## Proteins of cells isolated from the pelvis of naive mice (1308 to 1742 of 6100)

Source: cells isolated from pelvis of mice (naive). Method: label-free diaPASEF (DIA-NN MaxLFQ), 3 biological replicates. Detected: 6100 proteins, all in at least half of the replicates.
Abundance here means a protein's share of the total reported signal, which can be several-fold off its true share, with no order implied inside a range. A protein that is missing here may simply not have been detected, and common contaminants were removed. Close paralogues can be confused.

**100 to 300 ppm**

| gene | protein name |
| --- | --- |
| Abi1 | Abl interactor 1 |
| Acads | Short-chain specific acyl-CoA dehydrogenase, mitochondrial |
| Acot1/Acot2 | Acyl-coenzyme A thioesterase 1 |
| Acsl1 | Long-chain-fatty-acid--CoA ligase 1 |
| Actr1a/Actr1b | Alpha-centractin |
| Ap1b1/Ap2b1 | AP-1 complex subunit beta-1 |
| Apobec2 | C->U-editing enzyme APOBEC-2 |
| B2m | Beta-2-microglobulin |
| Bclaf1 | Bcl-2-associated transcription factor 1 |
| Btf3l4 | Transcription factor BTF3 homolog 4 |
| C5 | Complement C5 |
| Cad | Multifunctional protein CAD |
| Capn1 | Calpain-1 catalytic subunit |
| Ccdc47 | PAT complex subunit CCDC47 |
| Ccdc88b | Coiled-coil domain-containing protein 88B |
| Cenpp | Centromere protein P |
| Cggbp1 | CGG triplet repeat-binding protein 1 |
| Chmp4b | Charged multivesicular body protein 4b |
| Ckb | Creatine kinase B-type |
| Clns1a | Methylosome subunit pICln |
| Copa | Coatomer subunit alpha |
| Cops2 | COP9 signalosome complex subunit 2 |
| Crkl | Crk-like protein |
| Crlf3 | Cytokine receptor-like factor 3 |
| Csnk2b | Casein kinase II subunit beta |
| Cstb | Cystatin-B |
| Ddx3x | ATP-dependent RNA helicase DDX3X |
| Dmtn | Dematin |
| Dnm1l | Dynamin-1-like protein |
| Dnm2 | Dynamin-2 |
| Edc4 | Enhancer of mRNA-decapping protein 4 |
| Eif3b | Eukaryotic translation initiation factor 3 subunit B |
| Eif3g | Eukaryotic translation initiation factor 3 subunit G |
| Eif3k | Eukaryotic translation initiation factor 3 subunit K |
| Eif4g2 | Eukaryotic translation initiation factor 4 gamma 2 |
| Etfdh | Electron transfer flavoprotein-ubiquinone oxidoreductase, mitochondrial |
| Fasn | Fatty acid synthase |
| Fcgr2 | Low affinity immunoglobulin gamma Fc region receptor II |
| Gars1 | Glycine--tRNA ligase |
| Gimap4 | GTPase IMAP family member 4 |
| Gpd1 | Glycerol-3-phosphate dehydrogenase [NAD(+)], cytoplasmic |
| Gpx4 | Phospholipid hydroperoxide glutathione peroxidase GPX4 |
| Grk2 | Beta-adrenergic receptor kinase 1 |
| Gsdmd | Gasdermin-D |
| Gspt2/Gspt1 | Eukaryotic peptide chain release factor GTP-binding subunit ERF3B |
| H2-Q10 | H-2 class I histocompatibility antigen, Q10 alpha chain |
| Hsd11b1 | 11-beta-hydroxysteroid dehydrogenase 1 |
| Hsd17b10 | 3-hydroxyacyl-CoA dehydrogenase type-2 |
| Huwe1 | E3 ubiquitin-protein ligase HUWE1 |
| Iars1 | Isoleucine--tRNA ligase, cytoplasmic |
| Ilf3 | Interleukin enhancer-binding factor 3 |
| Ipo7 | Importin-7 |
| Itga2b | Integrin alpha-IIb |
| Itgb3 | Integrin beta-3 |
| Kif5b | Kinesin-1 heavy chain |
| Klhl40 | Kelch-like protein 40 |
| Lcp2 | Lymphocyte cytosolic protein 2 |
| Limd2 | LIM domain-containing protein 2 |
| Lonp1 | Lon protease homolog, mitochondrial |
| Lrpprc | Leucine-rich PPR motif-containing protein, mitochondrial |
| Lrrfip1 | Leucine-rich repeat flightless-interacting protein 1 |
| Lrrfip2 | Leucine-rich repeat flightless-interacting protein 2 |
| Ltb4r | Leukotriene B4 receptor 1 |
| Macf1 | Microtubule-actin cross-linking factor 1, isoforms 1/2/3/4 |
| Mat2b | Methionine adenosyltransferase 2 subunit beta |
| Mesd | LRP chaperone MESD |
| Mier1 | Mesoderm induction early response protein 1 |
| Mob1a | MOB kinase activator 1A |
| Ndufc2 | NADH dehydrogenase [ubiquinone] 1 subunit C2 |
| Nit2 | Omega-amidase NIT2 |
| Nras/Kras/Hras | GTPase NRas |
| Nup210 | Nuclear pore membrane glycoprotein 210 |
| Odf2l | Protein BCAP |
| Pacsin2 | Protein kinase C and casein kinase substrate in neurons protein 2 |
| Padi4 | Protein-arginine deiminase type-4 |
| Pdcd6 | Programmed cell death protein 6 |
| Picalm | Phosphatidylinositol-binding clathrin assembly protein |
| Plscr1 | Phospholipid scramblase 1 |
| Ppil1 | Peptidyl-prolyl cis-trans isomerase-like 1 |
| Pros1 | Vitamin K-dependent protein S |
| Prps1l1 | Ribose-phosphate diphosphokinase |
| Psmb6 | Proteasome subunit beta type-6 |
| Psmb8 | Proteasome subunit beta type-8 |
| Psmd14 | 26S proteasome non-ATPase regulatory subunit 14 |
| Psmd3 | 26S proteasome non-ATPase regulatory subunit 3 |
| Ptpn11 | Tyrosine-protein phosphatase non-receptor type 11 |
| Puf60 | Poly(U)-binding-splicing factor PUF60 |
| Rab21 | Ras-related protein Rab-21 |
| Rab32 | Ras-related protein Rab-32 |
| Rab3d | Ras-related protein Rab-3D |
| Rab3gap1 | Rab3 GTPase-activating protein catalytic subunit |
| Rbm17 | Splicing factor 45 |
| Rbm38 | RNA-binding protein 38 |
| Rdx | Radixin |
| Rrbp1 | Ribosome-binding protein 1 |
| Sf1 | Splicing factor 1 |
| Slc2a3 | Solute carrier family 2, facilitated glucose transporter member 3 |
| Smarcc1 | SWI/SNF complex subunit SMARCC1 |
| Smchd1 | Structural maintenance of chromosomes flexible hinge domain-containing protein 1 |
| Snx2 | Sorting nexin-2 |
| Sp110 | Sp110 nuclear body protein |
| Spi1 | Transcription factor PU.1 |
| Srsf10 | Serine/arginine-rich splicing factor 10 |
| Tab2 | TGF-beta-activated kinase 1 and MAP3K7-binding protein 2 |
| Taok3 | Serine/threonine-protein kinase TAO3 |
| Tfg | TFG protein |
| Tgfbi | Transforming growth factor-beta-induced protein ig-h3 |
| Tollip | Toll-interacting protein |
| Top1mt | DNA topoisomerase I, mitochondrial |
| Tor1aip1 | Torsin-1A-interacting protein 1 |
| Tsn | Translin |
| Tubb2a/Tubb2b | Tubulin beta-2A chain |
| Tubb4a | Tubulin beta-4A chain |
| Tubb6 | Tubulin beta-6 chain |
| Uaca | Uveal autoantigen with coiled-coil domains and ankyrin repeats |
| Ublcp1 | Ubiquitin-like domain-containing CTD phosphatase 1 |
| Ubxn1 | UBX domain-containing protein 1 |
| Uhrf1 | E3 ubiquitin-protein ligase UHRF1 |
| Xpo5 | Exportin-5 |
| Zfp809 | Zinc finger protein 809 |
| Zfyve26 | Zinc finger FYVE domain-containing protein 26 |

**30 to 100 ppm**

| symbol | name |
| --- | --- |
| 1810024B03Rik | RIKEN cDNA 1810024B03 gene |
| Abcb9 | ABC-type oligopeptide transporter ABCB9 |
| Abce1 | ATP-binding cassette sub-family E member 1 |
| Acaa1a | 3-ketoacyl-CoA thiolase A, peroxisomal |
| Acyp1 | Acylphosphatase-1 |
| Adam10 | Disintegrin and metalloproteinase domain-containing protein 10 |
| Add3 | Gamma-adducin |
| Adgrg3 | Adhesion G protein-coupled receptor G3 |
| Adprh | ADP-ribosylhydrolase ARH1 |
| Aldh18a1 | Delta-1-pyrroline-5-carboxylate synthase |
| Aldh3a1 | Aldehyde dehydrogenase, dimeric NADP-preferring |
| Aldh4a1 | Delta-1-pyrroline-5-carboxylate dehydrogenase, mitochondrial |
| Alox15 | Polyunsaturated fatty acid lipoxygenase ALOX15 |
| Ap2b1 | AP-2 complex subunit beta |
| Apip | Methylthioribulose-1-phosphate dehydratase |
| Apoe | Apolipoprotein E |
| Apoh | Beta-2-glycoprotein 1 |
| Arf6 | ADP-ribosylation factor 6 |
| Arfgap2 | ADP-ribosylation factor GTPase-activating protein 2 |
| Arhgap17 | Rho GTPase-activating protein 17 |
| Arhgap25 | Rho GTPase-activating protein 25 |
| Arhgap4 | Rho GTPase-activating protein 4 |
| Arhgef2 | Rho guanine nucleotide exchange factor 2 |
| Arl6ip5 | PRA1 family protein 3 |
| Arrb2 | Beta-arrestin-2 |
| Atad3a | ATPase family AAA domain-containing protein 3A |
| Atp5mg | ATP synthase F(0) complex subunit g, mitochondrial |
| Atp6v1c1 | V-type proton ATPase subunit C 1 |
| Atp6v1c2/Atp6v1c1 | V-type proton ATPase subunit C 2 |
| Bax | Apoptosis regulator BAX |
| Baz1b | Tyrosine-protein kinase BAZ1B |
| Bin1 | Myc box-dependent-interacting protein 1 |
| Bles03 | UPF0696 protein C11orf68 homolog |
| Bub3 | Mitotic checkpoint protein BUB3 |
| Cab39 | Calcium-binding protein 39 |
| Camsap2 | Calmodulin-regulated spectrin-associated protein 2 |
| Cand1 | Cullin-associated NEDD8-dissociated protein 1 |
| Casp1 | Caspase-1 |
| Cast | Calpastatin |
| Cbl | E3 ubiquitin-protein ligase CBL |
| Cbx5 | Chromobox protein homolog 5 |
| Ccdc124 | Coiled-coil domain-containing protein 124 |
| Cd2bp2 | CD2 antigen cytoplasmic tail-binding protein 2 |
| Cd36 | Platelet glycoprotein 4 |
| Cd74 | H-2 class II histocompatibility antigen gamma chain |
| Cdc5l | Cell division cycle 5-like protein |
| Cdk1 | Cyclin-dependent kinase 1 |
| Cep131 | Centrosomal protein of 131 kDa |
| Ces2g | Carboxylic ester hydrolase |
| Chchd3 | MICOS complex subunit Mic19 |
| Chdh | Choline dehydrogenase, mitochondrial |
| Cisd2 | CDGSH iron-sulfur domain-containing protein 2 |
| Clic4 | Chloride intracellular channel protein 4 |
| Cnp | 2',3'-cyclic-nucleotide 3'-phosphodiesterase |
| Cnpy2 | Protein canopy homolog 2 |
| Copz1 | Coatomer subunit zeta-1 |
| Cpne1 | Copine-1 |
| Cracr2b | EF-hand calcium-binding domain-containing protein 4A |
| Cryab | Alpha-crystallin B chain |
| Csde1 | Cold shock domain-containing protein E1 |
| Csnk2a1 | Casein kinase II subunit alpha |
| Ctsa | Lysosomal protective protein |
| Ctss | Cathepsin S |
| Cuta | Protein CutA |
| Cwc15 | Spliceosome-associated protein CWC15 homolog |
| Cyb5b | Cytochrome b5 type B |
| Cybc1 | Cytochrome b-245 chaperone 1 |
| Dck | Deoxycytidine kinase |
| Dctn1 | Dynactin subunit 1 |
| Dcun1d1 | DCN1-like protein 1 |
| Dennd5a | DENN domain-containing protein 5A |
| Derpc | Decreased expression in renal and prostate cancer protein |
| Des | Desmin |
| Dhrs11 | Dehydrogenase/reductase SDR family member 11 |
| Dhrs4 | Dehydrogenase/reductase SDR family member 4 |
| Dnase2 | Deoxyribonuclease-2-alpha |
| Dnttip2 | Deoxynucleotidyltransferase terminal-interacting protein 2 |
| Dock2 | Dedicator of cytokinesis protein 2 |
| Dock8 | Dedicator of cytokinesis protein 8 |
| Dync1i2 | Cytoplasmic dynein 1 intermediate chain 2 |
| Dync1li1 | Cytoplasmic dynein 1 light intermediate chain 1 |
| Ech1 | Delta(3,5)-Delta(2,4)-dienoyl-CoA isomerase, mitochondrial |
| Edf1 | Endothelial differentiation-related factor 1 |
| Efhd1/Efhd2 | EF-hand domain-containing protein D1 |
| Eftud2 | 116 kDa U5 small nuclear ribonucleoprotein component |
| Eif2s2 | Eukaryotic translation initiation factor 2 subunit 2 |
| Eif2s3x/Eif2s3y | Eukaryotic translation initiation factor 2 subunit 3, X-linked |
| Eif3j1/Eif3j2 | Eukaryotic translation initiation factor 3 subunit J-A |
| Eloc | Elongin-C |
| Epb42 | Protein 4.2 |
| Esd | S-formylglutathione hydrolase |
| Etf1 | Eukaryotic peptide chain release factor subunit 1 |
| Evl | Ena/VASP-like protein |
| Exoc4 | Exocyst complex component 4 |
| Fabp3 | Fatty acid-binding protein, heart |
| Farsa | Phenylalanine--tRNA ligase alpha subunit |
| Fbll1 | RNA 2'-O-methyltransferase FBLL1 |
| Fcn2 | Ficolin-2 |
| Fga | Fibrinogen alpha chain |
| Fgb | Fibrinogen beta chain |
| Fgfr1op2 | FGFR1 oncogene partner 2 homolog |
| Fkbp1a | Peptidyl-prolyl cis-trans isomerase FKBP1A |
| Fmod | Fibromodulin |
| Fpr2 | Formyl peptide receptor 2 |
| FRRS1 | Ferric-chelate reductase 1 |
| Gabpa | GA-binding protein alpha chain |
| Galk1 | Galactokinase |
| Galns | N-acetylgalactosamine-6-sulfatase |
| Gfus | GDP-L-fucose synthase |
| Gigyf1 | GRB10-interacting GYF protein 1 |
| Glg1 | Golgi apparatus protein 1 |
| Gmps | GMP synthase [glutamine-hydrolyzing] |
| Gnb2 | Guanine nucleotide-binding protein G(I)/G(S)/G(T) subunit beta-2 |
| Gnb4 | Guanine nucleotide-binding protein subunit beta-4 |
| Gng2 | Guanine nucleotide-binding protein G(I)/G(S)/G(O) subunit gamma-2 |
| Gpd2 | Glycerol-3-phosphate dehydrogenase, mitochondrial |
| Grik1 | Glutamate receptor ionotropic, kainate 1 |
| Grn | Progranulin |
| Grpel1 | GrpE protein homolog 1, mitochondrial |
| Gtf2a1 | Transcription initiation factor IIA subunit 1 |
| Gtf2f2 | General transcription factor IIF subunit 2 |
| Gtf2i | General transcription factor II-I |
| Gtpbp4 | GTP-binding protein 4 |
| Gusb | Beta-glucuronidase |
| Hdlbp | Vigilin |
| Herc2 | E3 ubiquitin-protein ligase HERC2 |
| Hgf | Hepatocyte growth factor |
| Hip1r | Huntingtin-interacting protein 1-related protein |
| Hmgn2 | Non-histone chromosomal protein HMG-17 |
| Hmgn5 | High mobility group nucleosome-binding domain-containing protein 5 |
| Hnrnpr | Heterogeneous nuclear ribonucleoprotein R |
| Iars2 | Isoleucine--tRNA ligase, mitochondrial |
| Ide | Insulin-degrading enzyme |
| Ifi47 | GTP-binding protein |
| Ift56 | Intraflagellar transport protein 56 |
| Igfbp6 | Insulin-like growth factor-binding protein 6 |
| Ighm | Immunoglobulin heavy constant mu |
| Ik | Protein Red |
| Ilk | Scaffold protein ILK |
| Inpp5d | Phosphatidylinositol 3,4,5-trisphosphate 5-phosphatase 1 |
| Iqgap2 | Ras GTPase-activating-like protein IQGAP2 |
| Isyna1 | Inositol-3-phosphate synthase 1 |
| Itga6 | Integrin alpha-6 |
| Ivd | Isovaleryl-CoA dehydrogenase, mitochondrial |
| Jpt2 | Jupiter microtubule associated homolog 2 |
| Larp1 | La-related protein 1 |
| Lars1 | Leucine--tRNA ligase, cytoplasmic |
| Ldb3 | LIM domain-binding protein 3 |
| Lnpep | Leucyl-cystinyl aminopeptidase |
| Lox | Protein-lysine 6-oxidase |
| Lrch4 | Leucine-rich repeat and calponin homology domain-containing protein 4 |
| Lrpap1 | Alpha-2-macroglobulin receptor-associated protein |
| Lrrc47 | Leucine-rich repeat-containing protein 47 |
| Lsm14a | Protein LSM14 homolog A |
| Lsm4 | U6 snRNA-associated Sm-like protein LSm4 |
| Lsm7 | U6 snRNA-associated Sm-like protein LSm7 |
| Luc7l3 | Luc7-like protein 3 |
| Lypla1 | Acyl-protein thioesterase 1 |
| Man2b2 | Epididymis-specific alpha-mannosidase |
| Manf | Mesencephalic astrocyte-derived neurotrophic factor |
| Mat2a | S-adenosylmethionine synthase isoform type-2 |
| Mbnl2/Mbnl1 | Muscleblind-like protein 2 |
| Mcts1 | Malignant T-cell-amplified sequence 1 |
| Memo1 | Protein MEMO1 |
| Metap2 | Methionine aminopeptidase 2 |
| Mfsd6 | Major facilitator superfamily domain-containing protein 6 |
| Mocos | Molybdenum cofactor sulfurase |
| Mogs | Mannosyl-oligosaccharide glucosidase |
| Mpz | Myelin protein P0 |
| Mri1 | Methylthioribose-1-phosphate isomerase |
| Mtatp8 | ATP synthase F(0) complex subunit 8 |
| Mtdh | Protein LYRIC |
| Mtrr | Methionine synthase reductase |
| Mybpc2 | Myosin-binding protein C, fast-type |
| Mycbp | c-Myc-binding protein |
| Myl4 | Myosin light chain 4 |
| Naga | Alpha-N-acetylgalactosaminidase |
| Napa | Alpha-soluble NSF attachment protein |
| Napg | Gamma-soluble NSF attachment protein |
| Naxe | NAD(P)H-hydrate epimerase |
| Ncbp2 | Nuclear cap-binding protein subunit 2 |
| Ncln | BOS complex subunit NCLN |
| Ncstn | Nicastrin |
| Ndufa2 | NADH dehydrogenase [ubiquinone] 1 alpha subcomplex subunit 2 |
| Ndufa5 | NADH dehydrogenase [ubiquinone] 1 alpha subcomplex subunit 5 |
| Ndufb1 | NADH dehydrogenase [ubiquinone] 1 beta subcomplex subunit 1 |
| Ndufb5 | NADH dehydrogenase [ubiquinone] 1 beta subcomplex subunit 5, mitochondrial |
| Ndufs7 | NADH dehydrogenase [ubiquinone] iron-sulfur protein 7, mitochondrial |
| Nedd8 | Ubiquitin-like protein NEDD8 |
| Nfu1 | NFU1 iron-sulfur cluster scaffold homolog, mitochondrial |
| Nploc4 | Nuclear protein localization protein 4 homolog |
| Nr2e3 | Photoreceptor-specific nuclear receptor |
| Nudt21 | Cleavage and polyadenylation specificity factor subunit 5 |
| Nup93 | Nuclear pore complex protein Nup93 |
| Opa1 | Dynamin-like GTPase OPA1, mitochondrial |
| Otc | Ornithine transcarbamylase, mitochondrial |
| Oxct1 | Succinyl-CoA:3-ketoacid coenzyme A transferase 1, mitochondrial |
| Pabpn1 | Polyadenylate-binding protein 2 |
| Parp1 | Poly [ADP-ribose] polymerase 1 |
| Pbdc1 | Protein PBDC1 |
| Pc | Pyruvate carboxylase, mitochondrial |
| Pcmt1 | Protein-L-isoaspartate(D-aspartate) O-methyltransferase |
| Pdhx | Pyruvate dehydrogenase protein X component, mitochondrial |
| Pds5a | Sister chromatid cohesion protein PDS5 homolog A |
| Pfdn1 | Prefoldin subunit 1 |
| Pgm2 | Phosphopentomutase |
| Pgm5 | Phosphoglucomutase-like protein 5 |
| Phf20l1 | PHD finger protein 20-like protein 1 |
| Pitpna | Phosphatidylinositol transfer protein alpha isoform |
| Pitrm1 | Presequence protease, mitochondrial |
| Pklr | Pyruvate kinase PKLR |
| Plaur | Urokinase plasminogen activator surface receptor |
| Plbd2 | Putative phospholipase B-like 2 |
| Plpbp | Pyridoxal phosphate homeostasis protein |
| Polr2d | DNA-directed RNA polymerase II subunit RPB4 |
| Polr3b | DNA-directed RNA polymerase III subunit RPC2 |
| Ppm1a | Protein phosphatase 1A |
| Ppp1r7 | Protein phosphatase 1 regulatory subunit 7 |
| Ppp3ca | Protein phosphatase 3 catalytic subunit alpha |
| Ppp6r1 | Serine/threonine-protein phosphatase 6 regulatory subunit 1 |
| Prkar1a | cAMP-dependent protein kinase type I-alpha regulatory subunit |
| Prpf8 | Pre-mRNA-processing-splicing factor 8 |
| Psat1 | Phosphoserine aminotransferase |
| Psmd5 | 26S proteasome non-ATPase regulatory subunit 5 |
| Psmd7 | 26S proteasome non-ATPase regulatory subunit 7 |
| Ptms | Parathymosin |
| Ptpn13 | Tyrosine-protein phosphatase non-receptor type 13 |
| Qars1 | Glutamine--tRNA ligase |
| Qki | KH domain-containing RNA-binding protein QKI |
| Rab18 | Ras-related protein Rab-18 |
| Rab1a | Ras-related protein Rab-1A |
| Rab3a | Ras-related protein Rab-3A |
| Rab5b | Ras-related protein Rab-5B |
| Rab9a | Ras-related protein Rab-9A |
| Rad54b | DNA repair and recombination protein RAD54B |
| Ranbp2 | E3 SUMO-protein ligase RanBP2 |
| Rars1 | Arginine--tRNA ligase, cytoplasmic |
| Rcn3 | Reticulocalbin-3 |
| Rcsd1 | CapZ-interacting protein |
| Rp2 | Protein XRP2 |
| Rpl18a | Large ribosomal subunit protein eL20 |
| Rpl22l1 | Ribosomal protein eL22-like 1 |
| Rpl32 | Large ribosomal subunit protein eL32 |
| Rpl34 | Large ribosomal subunit protein eL34 |
| Rps29 | Small ribosomal subunit protein uS14 |
| Rtcb | RNA-splicing ligase RtcB homolog |
| RTRAF | RNA transcription, translation and transport factor protein |
| Sar1b | Small COPII coat GTPase SAR1B |
| Sec11a | Signal peptidase complex catalytic subunit SEC11A |
| Sec31a | Protein transport protein Sec31A |
| Sec61g | Protein transport protein Sec61 subunit gamma |
| Selenoh | Selenoprotein H |
| Sephs1 | Selenide, water dikinase 1 |
| Serpina1b/Serpina1c/Serpina1d/… | Alpha-1-antitrypsin 1-2 |
| Serpina1c | Alpha-1-antitrypsin 1-3 |
| Serpind1 | Heparin cofactor 2 |
| Sfxn1 | Sideroflexin-1 |
| Sh3bp1 | SH3 domain-binding protein 1 |
| Sh3gl1 | Endophilin-A2 |
| Skap2 | Src kinase-associated phosphoprotein 2 |
| Skic8 | Superkiller complex protein 8 |
| Slc14a1 | Urea transporter 1 |
| Slc25a24 | Mitochondrial adenyl nucleotide antiporter SLC25A24 |
| Slc29a1 | Equilibrative nucleoside transporter 1 |
| Smc4 | Structural maintenance of chromosomes protein 4 |
| Smim8 | Small integral membrane protein 8 |
| Snw1 | SNW domain-containing protein 1 |
| Snx1 | Sorting nexin-1 |
| Son | Protein SON |
| Sord | Sorbitol dehydrogenase |
| Spcs2 | Signal peptidase complex subunit 2 |
| Specc1 | Cytospin-B |
| Spout1 | 28S rRNA (uridine-N(3))-methyltransferase |
| Stk4 | Serine/threonine-protein kinase 4 |
| Strn | Striatin |
| Stt3b | Dolichyl-diphosphooligosaccharide--protein glycosyltransferase subunit STT3B |
| Stx4 | Syntaxin-4 |
| Stx7 | Syntaxin-7 |
| Stxbp2 | Syntaxin-binding protein 2 |
| Supt6h | Transcription elongation factor SPT6 |
| Swap70 | Switch-associated protein 70 |
| Swt1 | Transcriptional protein SWT1 |
| Tbca | Tubulin-specific chaperone A |
| Tcn2 | Transcobalamin-2 |
| Timm44 | Mitochondrial import inner membrane translocase subunit TIM44 |
| Tiprl | TIP41-like protein |
| Tmed10 | Transmembrane emp24 domain-containing protein 10 |
| Tmem14c | Transmembrane protein 14C |
| Tmem161b | Transmembrane protein 161B |
| Tmem30a | Cell cycle control protein 50A |
| Tomm34 | Mitochondrial import receptor subunit TOM34 |
| Tpp1 | Tripeptidyl-peptidase 1 |
| Trim23 | E3 ubiquitin-protein ligase TRIM23 |
| Trir | Telomerase RNA component interacting RNase |
| Ttll12 | Tubulin--tyrosine ligase-like protein 12 |
| Tubb3 | Tubulin beta-3 chain |
| Txnrd1 | Thioredoxin reductase 1, cytoplasmic |
| Ube2h | Ubiquitin-conjugating enzyme E2 H |
| Ube2o | (E3-independent) E2 ubiquitin-conjugating enzyme UBE2O |
| Ubl4a | Ubiquitin-like protein 4A |
| Ubl5 | Ubiquitin-like protein 5 |
| Uchl5 | Ubiquitin carboxyl-terminal hydrolase isozyme L5 |
| Ufm1 | Ubiquitin-fold modifier 1 |
| Umps | Uridine 5'-monophosphate synthase |
| Vav1 | Proto-oncogene vav |
| Vta1 | Vacuolar protein sorting-associated protein VTA1 homolog |
| Xrn2 | 5'-3' exoribonuclease 2 |
| Yars1 | Tyrosine--tRNA ligase, cytoplasmic |
| Ybx3 | Y-box-binding protein 3 |
| Yme1l1 | ATP-dependent zinc metalloprotease YME1L1 |
| Ywhaq | 14-3-3 protein theta |
| Zc3h4 | Zinc finger CCCH domain-containing protein 4 |
| Zmpste24 | CAAX prenyl protease 1 homolog |
| Zranb1 | Ubiquitin thioesterase Zranb1 |